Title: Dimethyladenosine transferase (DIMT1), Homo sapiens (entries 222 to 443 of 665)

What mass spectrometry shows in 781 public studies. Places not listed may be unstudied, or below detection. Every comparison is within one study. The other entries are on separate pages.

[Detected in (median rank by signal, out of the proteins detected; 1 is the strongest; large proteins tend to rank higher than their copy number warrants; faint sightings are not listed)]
- SKM-1 cells  rank 2500 of 6000 (1 study)
- MD55A3 cells  rank 2800 of 7700 (1 study)
- acute myeloid leukemia cells  rank 2100 of 4300 (1 study)
- U937 cells  rank 2300 of 5400 (6 studies, 1900 to 2800)
- keratinocytes  rank 2100 of 4200 (3 studies, 1100 to 3100)
- CHLA-266 cells  rank 1700 of 2700 (1 study)
- CD34+ hematopoietic stem/progenitor cells  rank 2700 of 7000 (1 study)
- HEL92.1.7 cells  rank 2500 of 5800 (1 study)
- NB4 cells  rank 2200 of 4900 (2 studies, 2100 to 2400)
- DAOY cells  rank 2500 of 5900 (2 studies, 2200 to 2800)
- NLF cells  rank 1900 of 3600 (1 study)
- TEX cells  rank 2600 of 6800 (1 study)
- glioma stem cells  rank 3000 of 8500 (2 studies, 2600 to 3400)
- regulatory T cells  rank 1800 of 3100 (1 study)
- NB1 cells  rank 3000 of 8300 (2 studies, 2400 to 3500)
- diffuse intrinsic pontine glioma cells  rank 1600 of 2600 (1 study)
- HEK293T cells (Homo sapiens with Severe acute respiratory syndrome coronavirus 2)  rank 2400 of 5200 (1 study)
- MM.1S cells  rank 2400 of 5600 (8 studies, middle half 2200 to 2900)
- AML cells  rank 2500 of 5800 (4 studies, 1200 to 2600)
- HBEC3-KT cells  rank 2200 of 4600 (1 study)
- NCI-H1568 cells  rank 2800 of 7200 (1 study)
- JHOC-5 cells  rank 2700 of 6900 (2 studies, 2500 to 2900)
- HUVEC-CS cells  rank 2500 of 5900 (1 study)
- HaCaT cells  rank 3000 of 8400 (3 studies, 2400 to 3300)
- A549-hACE2 cells  rank 2700 of 6700 (1 study)
- OMM2.3 cells  rank 1900 of 3300 (1 study)
- PC-3 cells  rank 2600 of 6400 (9 studies, middle half 2400 to 3000)
- EGI-1 cells  rank 2500 of 5800 (1 study)
- brain endothelial cells  rank 3100 of 8500 (1 study)
- HMC3 cells  rank 3000 of 8100 (2 studies, 2800 to 3200)
- Ishikawa cells  rank 2700 of 6800 (1 study)
- Ewing sarcoma cells  rank 2800 of 7300 (1 study)
- MFM223 and MDA-MB-231 cells  rank 2800 of 6900 (1 study)
- OCI-AML3 cells  rank 2200 of 4300 (3 studies, 1700 to 2600)
- mesenchymal stem cells  rank 2800 of 6900 (2 studies, 1900 to 3700)
- MEG-01 cells  rank 2900 of 7300 (2 studies, 1800 to 3900)
- OVCAR-8 cells  rank 2700 of 6300 (2 studies, 2300 to 3100)
- cultured breast cell line  rank 2800 of 6900 (1 study)
- DLD-1 cells  rank 2300 of 4600 (7 studies, 1800 to 2500)
- OE33 cells  rank 2500 of 5500 (1 study)
- A549-ACE2 cells  rank 2600 of 5700 (3 studies, 2000 to 2700)
- conventional CD4+ T cells  rank 1900 of 3000 (1 study)
- KG-1a cells  rank 2700 of 6000 (1 study)
- AMO-1 cells  rank 2500 of 5300 (1 study)
- A-498 cells  rank 3000 of 7400 (1 study)
- CD8+ CAR-T cells  rank 2700 of 6400 (1 study)
- 22Rv1 cells  rank 2600 of 5600 (6 studies, 1600 to 3600)
- MM6 cells  rank 2700 of 5900 (1 study)
- ACH-3P cells  rank 1800 of 2600 (1 study)
- Hs 578T cells  rank 2600 of 5600 (2 studies)
- VL-17A cells  rank 2700 of 6100 (1 study)
- peripheral blood leukemia cells  rank 2600 of 5600 (3 studies, 2400 to 2800)
- IGROV1 cells  rank 2500 of 5200 (1 study)
- CD34+ bone marrow cells  rank 2200 of 4100 (1 study)
- umbilical vein endothelial cells  rank 2600 of 5600 (4 studies, 1700 to 3400)
- A549-ACE2 cells (Homo sapiens with Severe acute respiratory syndrome-related coronavirus)  rank 2700 of 5700 (1 study)
- BT-474 cells  rank 3100 of 7700 (2 studies, 2100 to 4200)
- H4 neuroglioma cells  rank 2100 of 3500 (1 study)
- H441 cells  rank 3100 of 7700 (2 studies, 3000 to 3200)
- lung adenocarcinoma cells  rank 3000 of 7100 (2 studies, 1700 to 4300)
- RH36 cells  rank 2300 of 4300 (1 study)
- LS1034 cells  rank 3200 of 7900 (1 study)
- SK-N-SH cells (Homo sapiens with Severe acute respiratory syndrome coronavirus 2)  rank 2400 of 4600 (1 study)
- foreskin fibroblasts  rank 3100 of 7200 (1 study)
- cervical squamous cell carcinoma cells  rank 2900 of 6300 (1 study)
- peripheral blood AML blasts  rank 2700 of 5500 (1 study)
- WPMY-1 cells  rank 2000 of 3100 (1 study)
- 1BR3-hTERT cells  rank 3100 of 7400 (1 study)
- THP-1 cells (Homo sapiens with Semliki Forest virus)  rank 2600 of 4900 (1 study)
- Expi293F cells  rank 2100 of 3400 (1 study)
- MO3.13 cells  rank 2000 of 3200 (1 study)
- MOLT-4 cells  rank 2900 of 6100 (1 study)
- SNU-423 cells  rank 3000 of 6600 (1 study)
- HEK293A cells  rank 2400 of 4400 (1 study)
- SET-2 cells  rank 2800 of 5900 (1 study)
- peripheral blood mononuclear cells  rank 2900 of 6100 (4 studies, 2000 to 3100)
- AML blasts  rank 2800 of 5800 (2 studies, 2700 to 2900)
- Hep3B2.1-7 cells  rank 3000 of 6600 (1 study)
- dermal fibroblasts  rank 2800 of 5900 (5 studies, 1800 to 3800)
- OKF6/TERT1 cells  rank 2400 of 4100 (1 study)
- H4 cells  rank 2600 of 5100 (1 study)
- skin fibroblasts  rank 2600 of 5100 (4 studies, 2300 to 3000)
- vertebra bone marrow  rank 2700 of 5400 (1 study)
- HUVEC  rank 3200 of 7500 (4 studies, 2000 to 3400)
- SeAx cells  rank 2200 of 3500 (1 study)
- aortic endothelial cells  rank 2900 of 6100 (2 studies, 2500 to 3300)
- A549-ACE2 cells (Homo sapiens with Severe acute respiratory syndrome coronavirus 2)  rank 2800 of 5700 (3 studies, 2100 to 2800)
- HT-29 cells  rank 3200 of 7500 (5 studies, 1500 to 3400)
- THP-1 macrophages  rank 2800 of 5500 (1 study)
- liver  rank 3100 of 7000 (3 studies, 2600 to 4100)
- CuFi-5 cells  rank 2300 of 3700 (1 study)
- ovarian clear cell carcinoma cells  rank 2900 of 6100 (1 study)
- H9 embryonic stem cells  rank 2500 of 4600 (1 study)
- patient-derived glioblastoma cells  rank 2400 of 4100 (1 study)
- PL-21 cells  rank 2900 of 5700 (1 study)
- iPSC-derived astrocytes  rank 3100 of 6800 (3 studies, 3100 to 4600)
- enteroids  rank 3000 of 6300 (1 study)
- HFF-1 cells  rank 2800 of 5400 (3 studies, 2700 to 4100)
- LM3 cells  rank 2800 of 5300 (1 study)
- brain microvascular endothelial cells  rank 2800 of 5300 (3 studies, 830 to 3400)
- HCCLM3 cells  rank 2900 of 5800 (1 study)
- iPSC-derived cardioids  rank 2600 of 4600 (1 study)
- ARPE-19 cells  rank 3500 of 8300 (1 study)
- kidney endothelial cells  rank 3500 of 8500 (1 study)
- 451Lu cells  rank 2400 of 4000 (1 study)
- skull bone marrow  rank 2500 of 4300 (1 study)
- HEL cells  rank 2900 of 5500 (1 study)
- T47D cells  rank 3000 of 5900 (3 studies, 1400 to 3700)
- HPAC cells  rank 3000 of 6100 (1 study)
- cancer-associated fibroblasts  rank 3200 of 6700 (2 studies, 2800 to 3500)
- HK-2 cells  rank 2600 of 4600 (2 studies, 2600 to 2700)
- SCC-25 cells  rank 2200 of 3300 (1 study)
- KM12C cells  rank 3200 of 6800 (1 study)
- kidney tubular epithelial cells  rank 3700 of 9200 (1 study)
- peripheral blood leukocytes  rank 2500 of 4100 (1 study)
- DU145 cells  rank 3100 of 6200 (2 studies, 2200 to 3900)
- HFF-1 cells (Homo sapiens with Human betaherpesvirus 5)  rank 2800 of 5100 (1 study)
- HPB-ALL cells  rank 2200 of 3200 (1 study)
- lung endothelial cells  rank 3600 of 8500 (1 study)
- SK-OV-3 cells  rank 2800 of 4900 (2 studies, 2600 to 2900)
- Panc 10.05 cells  rank 2900 of 5500 (1 study)
- jejunal enteroids  rank 3300 of 6700 (1 study)
- patient-derived tumoroids  rank 3200 of 6600 (1 study)
- AC16 cells (Homo sapiens with Severe acute respiratory syndrome coronavirus 2)  rank 2600 of 4400 (1 study)
- Mono-Mac-6 cells  rank 3100 of 6000 (1 study)
- liver endothelial cells  rank 3700 of 8400 (1 study)
- RPE1 cells  rank 2900 of 5100 (2 studies, 2700 to 3100)
- COR-L24 cells  rank 3700 of 8500 (1 study)
- hTERT RPE-1 cells  rank 3600 of 7800 (2 studies, 3300 to 3800)
- GP2d cells  rank 3200 of 6200 (1 study)
- BT-549 cells  rank 3400 of 7200 (2 studies, 3200 to 3700)
- breast tumor  rank 2800 of 4600 (3 studies, 1800 to 3900)
- PNT1A cells  rank 3000 of 5300 (1 study)
- LPS141 cells  rank 3300 of 6600 (1 study)
- naive pluripotent stem cells  rank 2700 of 4300 (1 study)
- OECM-1 cells  rank 3300 of 6700 (1 study)
- HepAD38 cells  rank 2700 of 4400 (1 study)
- AGS cells  rank 3000 of 5300 (3 studies, 2800 to 3500)
- SW1990 cells  rank 3500 of 7000 (1 study)
- mammary xenograft tumor (Homo sapiens with Mus musculus)  rank 3700 of 8100 (1 study)
- HaCaT cells (Homo sapiens with Human alphaherpesvirus 1)  rank 3400 of 6600 (1 study)
- induced neurons  rank 3600 of 7600 (3 studies, 2200 to 4600)
- brain  rank 3300 of 6300 (1 study)
- NBL-S cells  rank 2600 of 3900 (1 study)
- iPSC-derived myoblasts  rank 3200 of 5700 (1 study)
- iPSC-derived endothelial cells  rank 3500 of 6700 (1 study)
- BT-20 cells  rank 3800 of 8100 (1 study)
- ovarian tumor  rank 3600 of 7300 (3 studies, 3200 to 5300)
- KGN cells  rank 2800 of 4200 (2 studies, 2400 to 3200)
- melanoma  rank 3700 of 7400 (2 studies, 3600 to 3800)
- Caco-2 cells (Homo sapiens with Severe acute respiratory syndrome coronavirus 2)  rank 3100 of 5200 (3 studies, 2100 to 3600)
- NCI-H660 cells  rank 4200 of 9500 (1 study)
- pericytes  rank 3500 of 6500 (1 study)
- breast  rank 3500 of 6600 (2 studies, 2500 to 4600)
- endothelial colony forming cells  rank 4000 of 8300 (1 study)
- fibroblasts (Homo sapiens with Murine respirovirus)  rank 3700 of 7300 (1 study)
- cerebral organoids  rank 3600 of 6600 (2 studies, 3500 to 3600)
- endothelial cells  rank 2900 of 4300 (1 study)
- KBM-7 cells  rank 3800 of 7500 (1 study)
- NT2-D1 cells  rank 3100 of 4800 (1 study)
- LM2 cells  rank 3800 of 7400 (1 study)
- trophoblast stem cells  rank 3200 of 5200 (2 studies, 3000 to 3500)
- iPSC-derived dopaminergic neurons  rank 4200 of 8800 (1 study)
- TT cells  rank 4000 of 8100 (1 study)
- DKFZ-BT40 cells  rank 3400 of 5600 (1 study)
- NIH:OVCAR-3 cells  rank 3200 of 4900 (1 study)
- cardiac endothelial cells  rank 4200 of 8400 (1 study)
- mesangial cells  rank 3800 of 6800 (1 study)
- Huh7 xenograft tumor (Homo sapiens with Mus musculus)  rank 3100 of 4400 (1 study)
- pericytes (Homo sapiens with Human immunodeficiency virus 1 with Severe acute respiratory syndrome coronavirus 2)  rank 3800 of 6500 (1 study)
- blood outgrowth endothelial cells  rank 4300 of 8300 (1 study)
- NCI-H292 cells  rank 3700 of 6000 (1 study)
- luminal progenitor cells  rank 3600 of 5800 (1 study)
- colon  rank 3600 of 5600 (2 studies, 2500 to 4600)
- bone marrow plasma cells  rank 3700 of 5900 (1 study)
- astrocytes  rank 3600 of 5600 (1 study)
- synovial membrane  rank 4000 of 7000 (1 study)
- pericytes (Homo sapiens with Severe acute respiratory syndrome coronavirus 2)  rank 3900 of 6500 (1 study)
- low-grade serous ovarian carcinoma cell lines  rank 3600 of 5500 (1 study)
- hepatic stellate cells  rank 3900 of 6400 (1 study)
- fibroblasts (Homo sapiens with human cytomegalovirus)  rank 3900 of 6600 (1 study)
- cardiac organoids  rank 3900 of 6600 (1 study)
- DKFZ-BT66 cells  rank 3700 of 5700 (1 study)
- iPSC-derived astrocytes (Homo sapiens with JC polyomavirus)  rank 4300 of 7600 (1 study)
- pancreatic tumor  rank 4500 of 8200 (2 studies, 3800 to 5200)
- proximal tubular epithelial cells  rank 4000 of 6400 (1 study)
- exocrine pancreas  rank 3800 of 5800 (2 studies, 3300 to 4200)
- gingival fibroblasts (Homo sapiens with Human alphaherpesvirus 1)  rank 3600 of 5200 (1 study)
- valve interstitial cells  rank 4400 of 7600 (1 study)
- iPSC-derived cardiomyocytes  rank 4000 of 6200 (3 studies, 2800 to 4300)
- colon organoids  rank 4400 of 7500 (1 study)
- SaOS-2 cells  rank 4200 of 7000 (1 study)
- skin organoid epidermis  rank 4300 of 7100 (1 study)
- astrocytes (Homo sapiens with Human immunodeficiency virus 1 with Severe acute respiratory syndrome coronavirus 2)  rank 3800 of 5600 (1 study)
- double-positive cells  rank 3900 of 5800 (1 study)
- iPSC-derived macrophages  rank 5000 of 9100 (1 study)
- astrocytes (Homo sapiens with Severe acute respiratory syndrome coronavirus 2)  rank 3900 of 5600 (1 study)
- microglia  rank 4500 of 7200 (1 study)
- LX-2 cells  rank 4500 of 7300 (2 studies, 4000 to 5000)
- neurons  rank 4000 of 5800 (1 study)
- retinal pigment epithelium  rank 4500 of 7100 (1 study)
- liver metastasis  rank 4500 of 7000 (1 study)
- cultured adipocytes  rank 4200 of 6000 (1 study)
- lentoid bodies  rank 5100 of 8700 (1 study)
- NCI-H929 cells  rank 5100 of 8500 (1 study)
- iPSC-derived neurons  rank 5000 of 8100 (3 studies, 1700 to 5300)
- organotypic epidermis  rank 4600 of 6700 (1 study)
- medulloblastoma  rank 5200 of 8200 (1 study)
- medulloblastoma tumor  rank 5300 of 8300 (1 study)
- iPSC-derived neural cells  rank 5400 of 8300 (1 study)
- JJN-3 cells  rank 5700 of 8400 (1 study)

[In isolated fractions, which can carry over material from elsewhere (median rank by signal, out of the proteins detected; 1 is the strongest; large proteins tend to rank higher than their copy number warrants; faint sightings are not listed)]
- K562 cells, lysosomes  rank 210 of 3700 (1 study)
- RPE1 cells, chromatin  rank 360 of 4600 (1 study)
- HEK293F cells, sucrose cushion pellet  rank 320 of 2000 (1 study)
- ARH-77 cells, cell surface  rank 390 of 2500 (1 study)
- HEK293 cells, polysome fractions 9-10  rank 450 of 2900 (1 study)
- RPMI 8226 cells, cell surface  rank 490 of 2900 (2 studies, 440 to 540)
- BEAS-2B cells, nucleus  rank 650 of 3600 (1 study)
- iPSC-derived cardiac fibroblast matrix, decellularized extracellular matrix  rank 830 of 5700 (1 study)
- HAP1 cells, nucleus  rank 550 of 2400 (1 study)
- HEK293T cells, microsomes  rank 900 of 6400 (1 study)
- myeloma plasma cells, cell surface  rank 530 of 2000 (1 study)